**Escherichia coli K-12 proteome 90 minutes into outgrowth from stationary phase compared with stationary-phase cells (rows 1–191 of 1151)**

Stationary-phase Escherichia coli K-12 (MG1655) from an overnight LB culture was diluted 1:200 into fresh LB at 37 °C. Cells 90 minutes after dilution, entering rapid growth, are compared with cells taken at the moment of dilution. The study links this shift in proteome allocation to the transient changes in cell shape seen during outgrowth.

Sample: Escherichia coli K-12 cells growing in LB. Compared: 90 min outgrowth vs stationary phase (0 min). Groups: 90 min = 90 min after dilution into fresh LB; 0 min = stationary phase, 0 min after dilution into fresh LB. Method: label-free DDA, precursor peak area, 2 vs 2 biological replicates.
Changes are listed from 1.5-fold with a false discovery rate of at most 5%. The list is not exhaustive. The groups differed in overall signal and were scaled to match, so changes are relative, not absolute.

Of 1654 proteins compared, 564 were higher and 587 lower in “90 min” than in “0 min”.

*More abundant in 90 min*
mreC (Cell shape-determining protein MreC) [P16926]: 200-fold, 2/2 agree; rlhA (23S rRNA 5-hydroxycytidine C2501 synthase) [P76104]: 110-fold, 2/2 agree; rhlE (ATP-dependent RNA helicase RhlE) [P25888]: 100-fold, 2/2 agree; fis (DNA-binding protein Fis) [P0A6R3]: 85-fold, 2/2 agree; fiu (Catecholate siderophore receptor Fiu) [P75780]: 69-fold, 2/2 agree; ttcA (tRNA-cytidine(32) 2-sulfurtransferase) [P76055]: 60-fold, 2/2 agree; deaD (ATP-dependent RNA helicase DeaD) [P0A9P6]: 52-fold, 2/2 agree; cirA (Colicin I receptor) [P17315]: 43-fold, 2/2 agree; mltA (Membrane-bound lytic murein transglycosylase A) [P0A935]: 34-fold, 2/2 agree.
rpmJ (Large ribosomal subunit protein bL36A) [P0A7Q6]: 33-fold, 2/2 agree; tufB (Elongation factor Tu 2) [P0CE48]: 23-fold, 2/2 agree; mnmG (tRNA uridine 5-carboxymethylaminomethyl modification enzyme MnmG) [P0A6U3]: 23-fold, 2/2 agree; rlmN (Dual-specificity RNA methyltransferase RlmN) [P36979]: 23-fold, 2/2 agree; rsxG (Ion-translocating oxidoreductase complex subunit G) [P77285]: 23-fold, 2/2 agree; pcnB (Poly(A) polymerase I) [P0ABF1]: 22-fold, 2/2 agree; cspA (Cold shock protein CspA) [P0A9X9]: 22-fold, 2/2 agree; rlmG (Ribosomal RNA large subunit methyltransferase G) [P42596]: 19-fold, 2/2 agree; tonB (Protein TonB) [P02929]: 18-fold, 2/2 agree.
rsxC (Ion-translocating oxidoreductase complex subunit C) [P77611]: 18-fold, 2/2 agree; purE (N5-carboxyaminoimidazole ribonucleotide mutase) [P0AG18]: 17-fold, 2/2 agree; iscA (Iron-binding protein IscA) [P0AAC8]: 16-fold, 2/2 agree; fecE (Fe(3+) dicitrate transport ATP-binding protein FecE) [P15031]: 16-fold, 2/2 agree; thiI (tRNA sulfurtransferase) [P77718]: 15-fold, 2/2 agree; dcm (DNA-cytosine methyltransferase) [P0AED9]: 15-fold, 2/2 agree; ade (Adenine deaminase) [P31441]: 15-fold, 2/2 agree; fhuA (Ferrichrome outer membrane transporter/phage receptor) [P06971]: 15-fold, 2/2 agree; plaP (Low-affinity putrescine importer PlaP) [P0AA47]: 15-fold, 2/2 agree.
fepA (Ferrienterobactin receptor) [P05825]: 15-fold, 2/2 agree; rplK (Large ribosomal subunit protein uL11) [P0A7J7]: 14-fold, 2/2 agree; thiD (Hydroxymethylpyrimidine/phosphomethylpyrimidine kinase) [P76422]: 14-fold, 2/2 agree; glyQ (Glycine--tRNA ligase alpha subunit) [P00960]: 14-fold, 2/2 agree; secG (Protein-export membrane protein SecG) [P0AG99]: 13-fold, 2/2 agree; accB (Biotin carboxyl carrier protein of acetyl-CoA carboxylase) [P0ABD8]: 13-fold, 2/2 agree; cyaA (Adenylate cyclase) [P00936]: 13-fold, 2/2 agree; ycaO (Ribosomal protein S12 methylthiotransferase accessory factor YcaO) [P75838]: 13-fold, 2/2 agree; rplO (Large ribosomal subunit protein uL15) [P02413]: 13-fold, 2/2 agree.
yrbL (Uncharacterized protein YrbL) [P64610]: 13-fold, 2/2 agree; yigB (5-amino-6-(5-phospho-D-ribitylamino)uracil phosphatase YigB) [P0ADP0]: 13-fold, 2/2 agree; emrA (Multidrug export protein EmrA) [P27303]: 12-fold, 2/2 agree; waaQ (Lipopolysaccharide heptosyltransferase 3) [P25742]: 12-fold, 2/2 agree; queA (S-adenosylmethionine:tRNA ribosyltransferase-isomerase) [P0A7F9]: 12-fold, 2/2 agree; rdsA (Ribosomal RNA dihydrouridine synthase) [P37631]: 11-fold, 2/2 agree; tolA (Tol-Pal system protein TolA) [P19934]: 11-fold, 2/2 agree; gntR (HTH-type transcriptional regulator GntR) [P0ACP5]: 11-fold, 2/2 agree; sdaB (L-serine dehydratase 2) [P30744]: 11-fold, 2/2 agree.
suhB (Nus factor SuhB) [P0ADG4]: 11-fold, 2/2 agree; mltG (Endolytic murein transglycosylase) [P28306]: 11-fold, 2/2 agree; btuF (Vitamin B12-binding protein) [P37028]: 11-fold, 2/2 agree; udk (Uridine kinase) [P0A8F4]: 11-fold, 2/2 agree; wbbI (Beta-1,6-galactofuranosyltransferase WbbI) [P37749]: 10-fold, 2/2 agree; rimO (Ribosomal protein uS12 methylthiotransferase RimO) [P0AEI4]: 10-fold, 2/2 agree; pyrF (Orotidine 5'-phosphate decarboxylase) [P08244]: 10-fold, 2/2 agree; ispU (Ditrans,polycis-undecaprenyl-diphosphate synthase ((2E,6E)-farnesyl-diphosphate specific)) [P60472]: 10-fold, 2/2 agree; tatB (Sec-independent protein translocase protein TatB) [P69425]: 10-fold, 2/2 agree.
ybjX (Uncharacterized protein YbjX) [P75829]: 10-fold, 2/2 agree; rpsL (Small ribosomal subunit protein uS12) [P0A7S3]: 10-fold, 2/2 agree; rarA (Replication-associated recombination protein A) [P0AAZ4]: 10-fold, 2/2 agree; dtpA (Dipeptide and tripeptide permease A) [P77304]: 10-fold, 2/2 agree; ratA (Ribosome association toxin RatA) [P0AGL5]: 10-fold, 2/2 agree; yiaD (Probable lipoprotein YiaD) [P37665]: 9.9-fold, 2/2 agree; uvrC (UvrABC system protein C) [P0A8G0]: 9.6-fold, 2/2 agree; yqgF (Putative pre-16S rRNA nuclease) [P0A8I1]: 9.5-fold, 2/2 agree; ndh (Type II NADH:quinone oxidoreductase) [P00393]: 9.4-fold, 2/2 agree.
alr (Alanine racemase, biosynthetic) [P0A6B4]: 9-fold, 2/2 agree; uvrY (Response regulator UvrY) [P0AED5]: 8.8-fold, 2/2 agree; miaB (tRNA-2-methylthio-N(6)-dimethylallyladenosine synthase) [P0AEI1]: 8.8-fold, 2/2 agree; rlmI (Ribosomal RNA large subunit methyltransferase I) [P75876]: 8.8-fold, 2/2 agree.

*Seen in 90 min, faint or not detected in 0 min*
trhO (tRNA uridine(34) hydroxylase) [P24188]: 2/2 replicates; yegD (Uncharacterized chaperone protein YegD) [P36928]: 2/2 replicates; yebG (Uncharacterized protein YebG) [P0ACY9]: 2/2 replicates; dinI (DNA damage-inducible protein I) [P0ABR1]: 2/2 replicates; yafK (Putative L,D-transpeptidase YafK) [P0AA99]: 2/2 replicates; pqqU (Pyrroloquinoline quinone transporter) [P76115]: 2/2 replicates; pncB (Nicotinate phosphoribosyltransferase) [P18133]: 2/2 replicates; yhcN (Uncharacterized protein YhcN) [P64614]: 2/2 replicates; rsxB (Ion-translocating oxidoreductase complex subunit B) [P77223]: 2/2 replicates; yibQ (Uncharacterized protein YibQ) [P37691]: 2/2 replicates; feoB (Fe(2+) transporter FeoB) [P33650]: 2/2 replicates; fhuD (Iron(3+)-hydroxamate-binding protein FhuD) [P07822]: 2/2 replicates; uidR (HTH-type transcriptional regulator UidR) [P0ACT6]: 2/2 replicates; ymcF (Protein YmcF) [P0DPC8]: 2/2 replicates; pbpG (D-alanyl-D-alanine endopeptidase) [P0AFI5]: 2/2 replicates; marA (Multiple antibiotic resistance protein MarA) [P0ACH5]: 2/2 replicates.
rnhB (Ribonuclease HII) [P10442]: 2/2 replicates; cspB (Cold shock-like protein CspB) [P36995]: 2/2 replicates; epmB (L-lysine 2,3-aminomutase) [P39280]: 2/2 replicates; dusB (tRNA-dihydrouridine synthase B) [P0ABT5]: 2/2 replicates; flgD (Basal-body rod modification protein FlgD) [P75936]: 2/2 replicates; pyrE (Orotate phosphoribosyltransferase) [P0A7E3]: 2/2 replicates; mepK (Peptidoglycan L,D-endopeptidase MepK) [P0AB06]: 2/2 replicates; yojI (ABC transporter ATP-binding/permease protein YojI) [P33941]: 2/2 replicates; pheP (Phenylalanine-specific permease) [P24207]: 2/2 replicates; fhuC (Iron(3+)-hydroxamate import ATP-binding protein FhuC) [P07821]: 2/2 replicates; rsmF (Ribosomal RNA small subunit methyltransferase F) [P76273]: 2/2 replicates.

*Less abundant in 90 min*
yciG (Uncharacterized protein YciG) [P21361]: 570-fold, 2/2 agree; rpoS (RNA polymerase sigma factor RpoS) [P13445]: 250-fold, 2/2 agree; pepE (Peptidase E) [P0A7C6]: 58-fold, 2/2 agree; sbmC (DNA gyrase inhibitor) [P33012]: 52-fold, 2/2 agree; rmf (Ribosome modulation factor) [P0AFW2]: 48-fold, 2/2 agree; trpGD (Bifunctional protein TrpGD) [P00904]: 45-fold, 2/2 agree; fadD (Long-chain-fatty-acid--CoA ligase) [P69451]: 43-fold, 2/2 agree; hcxB (Hydroxycarboxylate dehydrogenase B) [P30178]: 40-fold, 2/2 agree; yihD (Protein YihD) [P0ADP9]: 38-fold, 2/2 agree; ysgA (Putative carboxymethylenebutenolidase) [P56262]: 33-fold, 2/2 agree; uspG (Universal stress protein UP12) [P39177]: 31-fold, 2/2 agree; patZ (Peptidyl-lysine N-acetyltransferase PatZ) [P76594]: 30-fold, 2/2 agree; yebV (Uncharacterized protein YebV) [P64503]: 27-fold, 2/2 agree; azoR (FMN-dependent NADH:quinone oxidoreductase) [P41407]: 26-fold, 2/2 agree; mtlD (Mannitol-1-phosphate 5-dehydrogenase) [P09424]: 25-fold, 2/2 agree; hybA (Hydrogenase-2 operon protein HybA) [P0AAJ8]: 25-fold, 2/2 agree; ybaA (Uncharacterized protein YbaA) [P0AAQ6]: 23-fold, 2/2 agree; mtfA (Mlc titration factor A) [P76346]: 22-fold, 2/2 agree; yedP (Mannosyl-3-phosphoglycerate phosphatase) [P76329]: 22-fold, 2/2 agree.
ygeY (Uncharacterized protein YgeY) [P65807]: 21-fold, 2/2 agree; osmE (Osmotically-inducible putative lipoprotein OsmE) [P0ADB1]: 21-fold, 2/2 agree; ytfP (Gamma-glutamylcyclotransferase family protein YtfP) [P0AE48]: 20-fold, 2/2 agree; gatA (PTS system galactitol-specific EIIA component) [P69828]: 20-fold, 2/2 agree; rpe (Ribulose-phosphate 3-epimerase) [P0AG07]: 20-fold, 2/2 agree; ygiS (Probable deoxycholate-binding periplasmic protein YgiS) [Q46863]: 20-fold, 2/2 agree; cysI (Sulfite reductase [NADPH] hemoprotein beta-component) [P17846]: 19-fold, 2/2 agree; bfr (Bacterioferritin) [P0ABD3]: 19-fold, 2/2 agree; hyaA (Hydrogenase-1 small chain) [P69739]: 18-fold, 2/2 agree; ymdB (O-acetyl-ADP-ribose deacetylase) [P0A8D6]: 18-fold, 2/2 agree; pdxI (Pyridoxine 4-dehydrogenase) [P25906]: 17-fold, 2/2 agree; rihC (Non-specific ribonucleoside hydrolase RihC) [P22564]: 16-fold, 2/2 agree; dhaL (PEP-dependent dihydroxyacetone kinase, ADP-binding subunit DhaL) [P76014]: 15-fold, 2/2 agree; glpF (Glycerol uptake facilitator protein) [P0AER0]: 15-fold, 2/2 agree; uspD (Universal stress protein D) [P0AAB8]: 15-fold, 2/2 agree; yccJ (Uncharacterized protein YccJ) [P0AB14]: 14-fold, 2/2 agree; hdeA (Acid stress chaperone HdeA) [P0AES9]: 14-fold, 2/2 agree; pliG (Inhibitor of g-type lysozyme) [P76002]: 14-fold, 2/2 agree; pyrB (Aspartate carbamoyltransferase catalytic subunit) [P0A786]: 14-fold, 2/2 agree.
alaC (Glutamate-pyruvate aminotransferase AlaC) [P77434]: 13-fold, 2/2 agree; ilvC (Ketol-acid reductoisomerase (NADP(+))) [P05793]: 13-fold, 2/2 agree; cpxR (Transcriptional regulatory protein CpxR) [P0AE88]: 13-fold, 2/2 agree; yciI (Protein YciI) [P0AB55]: 13-fold, 2/2 agree; narK (Nitrate/nitrite antiporter NarK) [P10903]: 13-fold, 2/2 agree; dtd (D-aminoacyl-tRNA deacylase) [P0A6M4]: 13-fold, 2/2 agree; ykgF (Uncharacterized electron transport protein YkgF) [P77536]: 13-fold, 2/2 agree; yhbW (Luciferase-like monooxygenase) [P0ADV5]: 12-fold, 2/2 agree; prpE (Propionate--CoA ligase) [P77495]: 12-fold, 2/2 agree; ydiJ (D-2-hydroxyglutarate dehydrogenase) [P77748]: 12-fold, 2/2 agree; hpf (Ribosome hibernation promoting factor) [P0AFX0]: 12-fold, 2/2 agree; ynjE (Thiosulfate sulfurtransferase YnjE) [P78067]: 12-fold, 2/2 agree; dmsB (Anaerobic dimethyl sulfoxide reductase chain B) [P18776]: 12-fold, 2/2 agree; fbp (Fructose-1,6-bisphosphatase class 1) [P0A993]: 12-fold, 2/2 agree; galR (HTH-type transcriptional regulator GalR) [P03024]: 11-fold, 2/2 agree; nuoI (NADH-quinone oxidoreductase subunit I) [P0AFD6]: 11-fold, 2/2 agree; ilvB (Acetolactate synthase isozyme 1 large subunit) [P08142]: 11-fold, 2/2 agree; gudD (Glucarate dehydratase) [P0AES2]: 11-fold, 2/2 agree; gltI (Glutamate/aspartate import solute-binding protein) [P37902]: 11-fold, 2/2 agree.
narZ (Respiratory nitrate reductase 2 alpha chain) [P19319]: 10-fold, 2/2 agree; nrfA (Cytochrome c-552) [P0ABK9]: 10-fold, 2/2 agree; trpC (Tryptophan biosynthesis protein TrpCF) [P00909]: 10-fold, 2/2 agree; ompW (Outer membrane protein W) [P0A915]: 10-fold, 2/2 agree; gatZ (D-tagatose-1,6-bisphosphate aldolase subunit GatZ) [P0C8J8]: 9.9-fold, 2/2 agree; ispF (2-C-methyl-D-erythritol 2,4-cyclodiphosphate synthase) [P62617]: 9.8-fold, 2/2 agree; trkA (Trk system potassium uptake protein TrkA) [P0AGI8]: 9-fold, 2/2 agree; ykfB (Uncharacterized protein YkfB) [P77162]: 9-fold, 2/2 agree; cyaY (Iron-sulfur cluster assembly protein CyaY) [P27838]: 8.9-fold, 2/2 agree; garL (5-keto-4-deoxy-D-glucarate aldolase) [P23522]: 8.8-fold, 2/2 agree.

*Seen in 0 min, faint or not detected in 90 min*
ymdF (Uncharacterized protein YmdF) [P56614]: 2/2 replicates; gcvH (Glycine cleavage system H protein) [P0A6T9]: 2/2 replicates; mgsA (Methylglyoxal synthase) [P0A731]: 2/2 replicates; gatB (PTS system galactitol-specific EIIB component) [P37188]: 2/2 replicates; frsA (Esterase FrsA) [P04335]: 2/2 replicates; yodC (Uncharacterized protein YodC) [P64517]: 2/2 replicates; rapZ (RNase adapter protein RapZ) [P0A894]: 2/2 replicates; yjiA (Zinc chaperone YjiA) [P24203]: 2/2 replicates; ccp (Cytochrome c peroxidase Ccp) [P37197]: 2/2 replicates; kdsD (Arabinose 5-phosphate isomerase KdsD) [P45395]: 2/2 replicates; flgL (Flagellar hook-associated protein 3) [P29744]: 2/2 replicates.
yeiG (S-formylglutathione hydrolase YeiG) [P33018]: 2/2 replicates; putP (Sodium/proline symporter) [P07117]: 2/2 replicates; puuA (Gamma-glutamylputrescine synthetase PuuA) [P78061]: 2/2 replicates; ydjY (Uncharacterized protein YdjY) [P76220]: 2/2 replicates; paaY (Phenylacetic acid degradation protein PaaY) [P77181]: 2/2 replicates; tdcG (L-serine dehydratase TdcG) [P42630]: 2/2 replicates; ypfH (Esterase YpfH) [P76561]: 2/2 replicates; spoT (Bifunctional (p)ppGpp synthase/hydrolase SpoT) [P0AG24]: 2/2 replicates; ychN (Protein YchN) [P0AB52]: 2/2 replicates; oppC (Oligopeptide transport system permease protein OppC) [P0AFH6]: 2/2 replicates; nanQ (N-acetylneuraminate anomerase NanQ) [P45424]: 2/2 replicates.
yhfG (Uncharacterized protein YhfG) [P0ADX5]: 2/2 replicates; iaaA (Isoaspartyl peptidase) [P37595]: 2/2 replicates; glcE (Glycolate oxidase subunit GlcE) [P52073]: 2/2 replicates; fucI (L-fucose isomerase) [P69922]: 2/2 replicates; speD (S-adenosylmethionine decarboxylase proenzyme) [P0A7F6]: 2/2 replicates; ygjR (Uncharacterized oxidoreductase YgjR) [P42599]: 2/2 replicates; yigL (Pyridoxal phosphate phosphatase YigL) [P27848]: 2/2 replicates; deoR (Deoxyribose operon repressor) [P0ACK5]: 2/2 replicates.

Iron uptake stands out among the rising proteins: the siderophore receptors Fiu, CirA, FepA and FhuA go up together with TonB and FecE. The growth-phase regulator Fis, the cell-shape protein MreC and the lytic transglycosylase MltA also rise. The falling side includes stationary-phase and stress proteins such as RpoS, Rmf, SbmC, OsmE and UspG.